# Polar small molecules in human serum from adults without inflammatory bowel disease (HILIC, negative ion mode)

This serum came from adults without inflammatory bowel disease who were undergoing colonoscopy for screening or other indications, and who formed the control group of a study of Crohn disease and ulcerative colitis. After methanol protein precipitation, one portion of the extract was separated by hydrophilic interaction chromatography and detected by mass spectrometry in negative ion mode, which captures polar acids, sugars and sugar alcohols.

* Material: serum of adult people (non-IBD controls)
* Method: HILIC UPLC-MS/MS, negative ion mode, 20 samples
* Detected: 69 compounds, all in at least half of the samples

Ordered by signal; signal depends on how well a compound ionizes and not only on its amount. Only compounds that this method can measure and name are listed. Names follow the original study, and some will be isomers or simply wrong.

Glucose; Threonic acid; 3-Hydroxybutyric acid; Erythronic acid (tentative); 2-Hydroxybutyric acid or 2-Hydroxyisobutyric acid; Succinic acid; Glyceric acid; Serine; 2-Oxoglutaric acid; Asparagine; 2-Hydroxyglutaric acid; Malonic acid; Ethylmalonic acid; Mannose; Pyruvic acid; Fructose; myo-Inositol; Citrulline; N-Acetylserine; N-Acetylalanine; N-Acetylthreonine; Creatine; 3-Hydroxyisobutyric acid: seen in 11 of 20; Ribonic acid; Arabonic acid or Xylonic acid; PI 18:0/20:4; Gluconic acid; Quinic acid: seen in 16 of 20; 3-Hydroxy-3-methylglutaric acid.
Glucuronic acid; Glycerophosphocholine; trans-4-Hydroxyproline; Methylmalonic acid; Imidazolelactic acid; Allantoin; Fumaric acid; Gulonic acid (tentative): seen in 15 of 20; N-Acetylaspartic acid; 3-Hydroxy-2-ethylpropionic acid; Salicylic acid; PI 18:0/18:2; Alanine; 3-Methylglutaconic acid; Maleic acid; 5-Acetylamino-6-amino-3-methyluracil: seen in 19 of 20; Mannitol or Sorbitol; Orotic acid; Erythritol; Arabitol or Xylitol; Glutaric acid; PI 16:0/18:2; Dihydroorotic acid; 2-Isopropylmalic acid: seen in 16 of 20; N-delta-Acetylornithine; PI 16:0/20:4; Methylsuccinic acid; PI 16:0/18:1 (tentative): seen in 19 of 20; Guanidoacetic acid.
Orotidine; N-Acetylglutamic acid; LPA 20:4; Glycerophosphoethanolamine; Hydantoin-5-propionic acid: seen in 18 of 20; Phenylpyruvic acid; Maltose: seen in 17 of 20; Galactonic acid: seen in 12 of 20; Ribitol: seen in 18 of 20; 5-Acetylamino-6-formylamino-3-methyluracil: seen in 12 of 20; 2,3-Dihydroxyisovaleric acid: seen in 12 of 20.

Glucose is by far the strongest signal. It is followed by threonic acid, a breakdown product of ascorbate, and by the ketone body 3-hydroxybutyric acid. Citric acid cycle intermediates, including succinic, 2-oxoglutaric and fumaric acids, appear alongside pyruvic acid and several sugar acids and polyols. Salicylic acid and quinic acid most likely come from medication and diet.